## rof – Protein rof in Escherichia coli [P0AFW8]

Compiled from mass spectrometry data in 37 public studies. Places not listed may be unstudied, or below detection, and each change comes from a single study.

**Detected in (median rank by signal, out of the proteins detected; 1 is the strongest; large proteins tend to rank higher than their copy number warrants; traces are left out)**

cultured cells (Escherichia coli with Escherichia phage hildybeyeler); #690 of 2400 (1 study)
cultured cells; #900 of 1900 (33 studies, middle half 700 to 1100)
biofilm; #1100 of 2200 (2 studies, 840 to 1300)
cultured cells (Escherichia coli with Piromyces finnis); #1100 of 1600 (1 study)
cultured cells (Escherichia coli with Escherichia virus T7); #1500 of 2700 (1 study)

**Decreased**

Escherichia coli BW25113 cells grown anaerobically in LB with nitrate | tusA deletion vs wild type | 1.5× (n=3)
Escherichia coli BLR(DE3) cells grown in Luria Bertani broth | stationary phase (22 h) vs exponential phase (3 h) | 2× (n=5)